Gallus gallus LRCH3 (Calponin-homology (CH) domain-containing protein)

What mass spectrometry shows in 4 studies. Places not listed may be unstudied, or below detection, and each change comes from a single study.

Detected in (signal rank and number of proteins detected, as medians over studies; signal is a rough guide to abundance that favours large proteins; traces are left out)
- bursa of Fabricius (Gallus gallus with Reticuloendotheliosis virus) [rank 1300 of 5600 (1 study)]
- midbrain [rank 3600 of 5800 (1 study)]

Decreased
- chondrogenic micromass cultures from chicken embryonic limb bud chondroprogenitor cells | day 6 vs day 1 of chondrogenic culture | 1.8-fold (n=3)

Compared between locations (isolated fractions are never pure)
- Gallus gallus embryo cells | migrasomes (trypsin) vs cell body | 1.3-fold lower (n=2)